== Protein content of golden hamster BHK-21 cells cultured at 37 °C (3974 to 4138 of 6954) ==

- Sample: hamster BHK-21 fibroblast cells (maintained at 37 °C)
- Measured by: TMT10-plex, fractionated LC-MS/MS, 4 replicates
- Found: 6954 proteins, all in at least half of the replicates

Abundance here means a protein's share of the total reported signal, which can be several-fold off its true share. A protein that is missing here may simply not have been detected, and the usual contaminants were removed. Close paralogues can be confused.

3974. Pde4a (Phosphodiesterase) [A0A3Q0D374]: 37 ppm
3975. Mterf4 (Transcription termination factor 4 mitochondrial isoform X2) [A0A1U8C648]: 37 ppm
3976. Ybx3 (Y-box-binding protein 3) [A0A3Q0CPM3]: 37 ppm
3977. Pitx2 (Homeobox protein) [A0A1U7R7W2]: 37 ppm
3978. Rnf114 (E3 ubiquitin-protein ligase RNF114) [A0A1U7QWA5]: 37 ppm
3979. Slc9a1 (Sodium/hydrogen exchanger) [A0A1U7QII8]: 37 ppm
3980. Sap30 (Histone deacetylase complex subunit SAP30) [A0A1U7QUV2]: 37 ppm
3981. Slc9a7 (Sodium/hydrogen exchanger 7 isoform X3) [A0A3Q0CD49]: 37 ppm
3982. Cep131 (Centrosomal protein of 131 kDa) [A0A3Q0CPQ8]: 37 ppm
3983. Trappc6b (Trafficking protein particle complex subunit 6B) [A0A1U7R6N4]: 37 ppm
3984. Ccdc86 (Coiled-coil domain-containing protein 86) [A0A1U8CAH2]: 37 ppm
3985. Angptl2 (Angiopoietin-related protein 2) [A0A3Q0CAZ5]: 37 ppm
3986. Camsap1 (Calmodulin-regulated spectrin-associated protein 1) [A0A3Q0DCT1]: 37 ppm
3987. LOC101843749 (Cytochrome c oxidase subunit 5A mitochondrial) [A0A1U7QK94]: 37 ppm
3988. Rbsn (rabenosyn-5) [A0A1U7QCW0]: 37 ppm
3989. Col8a1 (Collagen alpha-1(VIII) chain) [A0A1U7QM18]: 37 ppm
3990. Eri3 (ERI1 exoribonuclease 3 isoform X5) [A0A1U8CTV8]: 37 ppm
3991. Crnn (Cornulin) [A0A1U8C991]: 36 ppm
3992. Sar1b (GTP-binding protein SAR1b) [A0A1U7QGP1]: 36 ppm
3993. Ddx55 (ATP-dependent RNA helicase) [A0A1U7QTN9]: 36 ppm
3994. Mnat1 (CDK-activating kinase assembly factor MAT1) [A0A3Q0CUU5]: 36 ppm
3995. Hsdl1 (Inactive hydroxysteroid dehydrogenase-like protein 1) [A0A1U7QU66]: 36 ppm
3996. Wipf1 (WAS/WASL-interacting protein family member 1) [A0A1U7Q5D3]: 36 ppm
3997. Atp5l (ATP synthase subunit) [A0A1U7QCK5]: 36 ppm
3998. Hpcal1 (Hippocalcin-like protein 1) [A0A1U8CMQ8]: 36 ppm
3999. Wdr11 (WD repeat-containing protein 11 isoform X2) [A0A3Q0CTW7]: 36 ppm
4000. Stx6 (Syntaxin-6) [A0A3Q0CSL3]: 36 ppm
4001. Copz1 (Coatomer subunit zeta) [A0A1U7QGD1]: 36 ppm
4002. Tubgcp4 (Gamma-tubulin complex component) [A0A1U7QB69]: 36 ppm
4003. Rbpms2 (RNA-binding protein with multiple splicing 2) [A0A3Q0CZM7]: 36 ppm
4004. Rpia (ribose-5-phosphate isomerase) [A0A3Q0D0B8]: 36 ppm
4005. Arhgap5 (Rho GTPase-activating protein 5) [A0A1U8CA13]: 36 ppm
4006. Mid1ip1 (Mid1-interacting protein 1) [A0A1U7QTL4]: 36 ppm
4007. Stk3 (Serine/threonine-protein kinase 3) [A0A3Q0CUP1]: 36 ppm
4008. Rab27a (Ras-related protein Rab-27A) [A0A1U7Q9G6]: 36 ppm
4009. Ntmt1 (N-terminal Xaa-Pro-Lys N-methyltransferase 1) [A0A1U8CL57]: 36 ppm
4010. Nupl2 (Nucleoporin NUP42) [A0A1U7RH05]: 36 ppm
4011. Rrp36 (rRNA biogenesis protein RRP36) [A0A1U8BWU4]: 36 ppm
4012. Yeats2 (YEATS domain-containing protein 2) [A0A3Q0D1R5]: 36 ppm
4013. Sigmar1 (Sigma non-opioid intracellular receptor 1) [A0A1U7R3U9]: 36 ppm
4014. Wdr89 (WD repeat-containing protein 89) [A0A1U7Q8G9]: 36 ppm
4015. Grk6 (G protein-coupled receptor kinase) [A0A1U7QPW8]: 36 ppm
4016. Snap29 (Synaptosomal-associated protein 29) [A0A1U8CEA7]: 36 ppm
4017. Tuba8 (Tubulin alpha chain) [A0A1U7Q8F2]: 36 ppm
4018. Ajuba (LIM domain-containing protein ajuba) [A0A1U8CWV9]: 36 ppm
4019. F13a1 (Coagulation factor XIII A chain) [A0A1U7Q8V5]: 36 ppm
4020. Commd2 (COMM domain-containing protein 2) [A0A3Q0CZ10]: 36 ppm
4021. Adal (Adenosine deaminase-like protein isoform X2) [A0A3Q0CHA7]: 36 ppm
4022. Renbp (N-acylglucosamine 2-epimerase) [A0A3Q0CS63]: 36 ppm
4023. Hmg20a (High mobility group protein 20A) [A0A3Q0CPA0]: 36 ppm
4024. LOC101835419 (E2 ubiquitin-conjugating enzyme) [A0A1U7QI05]: 36 ppm
4025. Bmpr1a (receptor protein serine/threonine kinase) [A0A1U7R1Q1]: 36 ppm
4026. Six1 (Homeobox protein SIX1) [A0A1U7Q8H1]: 36 ppm
4027. Mllt1 (Protein ENL isoform X2) [A0A3Q0D898]: 36 ppm
4028. Papss2 (Bifunctional 3'-phosphoadenosine 5'-phosphosulfate synthase 2 isoform X2) [A0A3Q0CJA2]: 36 ppm
4029. Ndufb8 (NADH dehydrogenase [ubiquinone] 1 beta subcomplex subunit 8 mitochondrial) [A0A1U7Q2N9]: 36 ppm
4030. Smurf2 (E3 ubiquitin-protein ligase) [A0A3Q0CRX2]: 36 ppm
4031. Nudt2 (Bis(5'-nucleosyl)-tetraphosphatase [asymmetrical]) [A0A1U7QQS1]: 36 ppm
4032. Ttc33 (Tetratricopeptide repeat protein 33) [A0A3Q0CEF0]: 36 ppm
4033. Pld2 (Phospholipase) [A0A1U7QJS3]: 36 ppm
4034. Ctdspl2 (CTD small phosphatase-like protein 2) [A0A3Q0CMP3]: 36 ppm
4035. Hsf1 (Heat shock factor protein 1) [A0A3Q0C9C3]: 36 ppm
4036. Zc3hav1 (Zinc finger CCCH-type antiviral protein 1) [A0A3Q0DAU5]: 36 ppm
4037. LOC110342738 (Methionine--tRNA ligase cytoplasmic-like) [A0A3Q0D770]: 35 ppm
4038. Usp32 (ubiquitinyl hydrolase 1) [A0A3Q0CWW8]: 35 ppm
4039. Vps51 (Vacuolar protein sorting-associated protein 51 homolog) [A0A1U7Q4W6]: 35 ppm
4040. LOC101836245 (Mediator of RNA polymerase II transcription subunit 27) [A0A1U8CP10]: 35 ppm
4041. Bre (BRISC and BRCA1-A complex member 2) [A0A1U7Q280]: 35 ppm
4042. Alkbh5 (RNA demethylase ALKBH5) [A0A1U7Q8J9]: 35 ppm
4043. Atp13a3 (Cation-transporting ATPase) [A0A3Q0CMC9]: 35 ppm
4044. Mapk3 (mitogen-activated protein kinase) [A0A3Q0CVF3]: 35 ppm
4045. Atf7 (Cyclic AMP-dependent transcription factor ATF-7) [A0A3Q0CKI1]: 35 ppm
4046. Gxylt1 (Glucoside xylosyltransferase 1) [A0A3Q0CK78]: 35 ppm
4047. CUNH10orf88 (ATPase PAAT isoform X1) [A0A1U7Q556]: 35 ppm
4048. Farp2 (FERM RhoGEF and pleckstrin domain-containing protein 2) [A0A1U7QYB4]: 35 ppm
4049. Ep400 (E1A-binding protein p400 isoform X7) [A0A3Q0DFD6]: 35 ppm
4050. Cd3eap (DNA-directed RNA polymerase I subunit RPA34) [A0A1U8CQU0]: 35 ppm
4051. Use1 (Vesicle transport protein USE1) [A0A3Q0CFL2]: 35 ppm
4052. Rhot2 (Mitochondrial Rho GTPase) [A0A3Q0D8J0]: 35 ppm
4053. Vps52 (Vacuolar protein sorting-associated protein 52 homolog) [A0A1U7RDI1]: 35 ppm
4054. Abcb6 (ATP-binding cassette sub-family B member 6) [A0A3Q0CK96]: 35 ppm
4055. Tns3 (Tensin-3) [A0A1U8CI77]: 35 ppm
4056. Mkrn2 (E3 ubiquitin-protein ligase makorin-2) [A0A1U7QEV7]: 35 ppm
4057. Phyh (phytanoyl-CoA dioxygenase) [A0A1U7R7T9]: 35 ppm
4058. LOC101823392 (Actin cytoplasmic 2) [A0A1U8CD64]: 35 ppm
4059. Metap1d (Methionine aminopeptidase) [A0A3Q0D6G0]: 35 ppm
4060. Tnfaip2 (Tumor necrosis factor alpha-induced protein 2) [A0A1U8BWN9]: 35 ppm
4061. Pros1 (Vitamin K-dependent protein S) [A0A1U7QQ18]: 35 ppm
4062. Mettl9 (Methyltransferase-like protein 9 isoform X2) [A0A3Q0CW89]: 35 ppm
4063. Adar (Double-stranded RNA-specific adenosine deaminase isoform X1) [A0A1U8C9E1]: 35 ppm
4064. Camk2g (calcium/calmodulin-dependent protein kinase) [A0A1U7RBB2]: 35 ppm
4065. Ankmy2 (Ankyrin repeat and MYND domain-containing protein 2) [A0A1U7QL66]: 35 ppm
4066. Runx1 (Runt-related transcription factor) [A0A3Q0CWM4]: 35 ppm
4067. Psmg1 (Proteasome assembly chaperone 1) [A0A3Q0CXV3]: 35 ppm
4068. Gdap2 (Ganglioside-induced differentiation-associated protein 2) [A0A1U8CDD3]: 35 ppm
4069. Sik3 (non-specific serine/threonine protein kinase) [A0A1U7QKL5]: 35 ppm
4070. Emilin2 (EMILIN-2 isoform X3) [A0A3Q0DBR2]: 35 ppm
4071. Nsun4 (5-methylcytosine rRNA methyltransferase NSUN4) [A0A3Q0CV61]: 35 ppm
4072. Ankrd11 (Ankyrin repeat domain-containing protein 11 isoform X3) [A0A1U8BV06]: 35 ppm
4073. Itgb5 (Integrin beta) [A0A1U8BRP3]: 35 ppm
4074. Chmp2b (Charged multivesicular body protein 2b) [A0A1U7QWZ2]: 35 ppm
4075. Rpe (Ribulose-phosphate 3-epimerase) [A0A1U7QMD1]: 35 ppm
4076. Actr8 (Actin-related protein 8) [A0A1U7R1T8]: 34 ppm
4077. LOC101832517 (TGF-beta-activated kinase 1 and MAP3K7-binding protein 1) [A0A3Q0CIC2]: 34 ppm
4078. Smyd5 (Histone-lysine N-trimethyltransferase SMYD5) [A0A1U7Q6R7]: 34 ppm
4079. Sgcb (Beta-sarcoglycan) [A0A1U7Q2E7]: 34 ppm
4080. Map3k7 (Mitogen-activated protein kinase kinase kinase 7) [A0A3Q0D412]: 34 ppm
4081. Uri1 (Unconventional prefoldin RPB5 interactor 1) [A0A3Q0D5I0]: 34 ppm
4082. Yipf2 (Protein YIPF) [A0A3Q0D4V9]: 34 ppm
4083. Atp5j (ATP synthase-coupling factor 6 mitochondrial) [A0A1U7QK43]: 34 ppm
4084. Sms (spermine synthase) [A0A1U7RAP9]: 34 ppm
4085. Gins1 (DNA replication complex GINS protein PSF1) [A0A1U7QQL5]: 34 ppm
4086. Atp6v1g1 (V-type proton ATPase subunit G) [A0A1U7QM71]: 34 ppm
4087. Uprt (Uracil phosphoribosyltransferase homolog) [A0A1U7RG71]: 34 ppm
4088. Mb (Myoglobin) [A0A1U7QU54]: 34 ppm
4089. Pi4kb (Phosphatidylinositol 4-kinase beta) [A0A1U7R2G1]: 34 ppm
4090. LOC101839392 (C-C motif chemokine) [A0A1U7QXV1]: 34 ppm
4091. Def6 (Differentially expressed in FDCP 6 homolog) [A0A1U7QS68]: 34 ppm
4092. Nubp1 (Cytosolic Fe-S cluster assembly factor NUBP1) [A0A1U7QZY1]: 34 ppm
4093. Adam12 (Disintegrin and metalloproteinase domain-containing protein 12) [A0A1U7Q5M9]: 34 ppm
4094. LOC101828621 (Inositol polyphosphate 5-phosphatase K) [A0A1U7R936]: 34 ppm
4095. Gmfb (Glia maturation factor beta) [A0A1U8CPM1]: 34 ppm
4096. Diexf (U3 small nucleolar RNA-associated protein 25 homolog) [A0A1U7R7Y0]: 34 ppm
4097. LOC101840626 (ER membrane protein complex subunit 10) [A0A3Q0CGQ7]: 34 ppm
4098. Hells (Lymphoid-specific helicase) [A0A1U7QD30]: 34 ppm
4099. Nck1 (Cytoplasmic protein) [A0A3Q0CTD3]: 34 ppm
4100. Pde6d (Retinal rod rhodopsin-sensitive cGMP 3' 5'-cyclic phosphodiesterase subunit delta) [A0A1U7QZ77]: 34 ppm
4101. Setd1a (Histone-lysine N-methyltransferase SETD1A isoform X2) [A0A3Q0CUB9]: 34 ppm
4102. LOC101822554 (UDP-glucuronosyltransferase) [A0A1U7QAT9]: 34 ppm
4103. Minos1 (MICOS complex subunit MIC10) [A0A1U7QKX1]: 34 ppm
4104. Med16 (Mediator of RNA polymerase II transcription subunit 16) [A0A1U8CSJ9]: 34 ppm
4105. Tk2 (Thymidine kinase 2 mitochondrial) [A0A1U7QGX1]: 34 ppm
4106. LOC101841832 (Calcium/calmodulin-dependent protein kinase type 1D) [A0A3Q0D8Q6]: 34 ppm
4107. Sgca (alpha-sarcoglycan precursor) [A0A1U7Q2D7]: 34 ppm
4108. Glipr1 (Glioma pathogenesis-related protein 1) [A0A3Q0CLL8]: 34 ppm
4109. Edem2 (alpha-1 2-Mannosidase) [A0A3Q0DE56]: 34 ppm
4110. Raph1 (Ras-associated and pleckstrin homology domains-containing protein 1 isoform X2) [A0A1U8BP84]: 34 ppm
4111. LOC101829714 (Craniofacial development protein 1) [A0A3Q0D211]: 34 ppm
4112. Coq8b (Atypical kinase COQ8B mitochondrial) [A0A3Q0CDR2]: 34 ppm
4113. Csf1 (Macrophage colony-stimulating factor 1) [A0A1U7QLU2]: 34 ppm
4114. Stard7 (StAR-related lipid transfer protein 7 mitochondrial) [A0A3Q0CHG1]: 34 ppm
4115. Gnpda2 (Glucosamine-6-phosphate isomerase) [A0A1U7QI17]: 34 ppm
4116. Rela (Transcription factor p65 isoform X2) [A0A1U8CAB5]: 34 ppm
4117. Lamtor1 (Ragulator complex protein LAMTOR1) [A0A1U7QSZ1]: 34 ppm
4118. LOC101834067 (Cytochrome c oxidase subunit 7C mitochondrial) [A0A1U7QGR3]: 34 ppm
4119. Gjb5 (Gap junction protein) [A0A1U7R257]: 34 ppm
4120. Riok1 (Serine/threonine-protein kinase RIO1) [A0A1U7Q8V1]: 34 ppm
4121. Zdhhc17 (Palmitoyltransferase) [A0A1U7QKM7]: 34 ppm
4122. Tacc1 (Transforming acidic coiled-coil-containing protein 1 isoform X2) [A0A3Q0CJS0]: 34 ppm
4123. Mettl15 (Probable Methyltransferase-like protein 15) [A0A1U7QCN2]: 34 ppm
4124. Tsc2 (Tuberin) [A0A3Q0D9L8]: 34 ppm
4125. CUNH18orf32 (UPF0729 protein C18orf32 homolog) [A0A1U7QPG4]: 34 ppm
4126. Trappc13 (Trafficking protein particle complex subunit 13) [A0A1U7QE12]: 34 ppm
4127. Aftph (Aftiphilin) [A0A3Q0CK36]: 34 ppm
4128. Orc1 (Origin recognition complex subunit 1) [A0A1U7QH65]: 34 ppm
4129. Smn1 (Survival motor neuron protein) [A0A1U7Q817]: 34 ppm
4130. Fancd2 (Fanconi anemia group D2 protein) [A0A3Q0CID5]: 33 ppm
4131. Riok2 (non-specific serine/threonine protein kinase) [A0A3Q0DB34]: 33 ppm
4132. Wdr92 (Dynein axonemal assembly factor 10) [A0A1U7Q632]: 33 ppm
4133. Ncoa4 (Nuclear receptor coactivator 4 isoform X2) [A0A1U8C4B0]: 33 ppm
4134. Ahnak (Neuroblast differentiation-associated protein AHNAK) [A0A3Q0CSM9]: 33 ppm
4135. Dnajc21 (DnaJ homolog subfamily C member 21) [A0A1U7R2C3]: 33 ppm
4136. Rfk (riboflavin kinase) [A0A1U7R5X4]: 33 ppm
4137. Lrrc8a (Volume-regulated anion channel subunit LRRC8A) [A0A1U8CWT7]: 33 ppm
4138. Nudt14 (Uridine diphosphate glucose pyrophosphatase isoform X2) [A0A1U7QIK7]: 33 ppm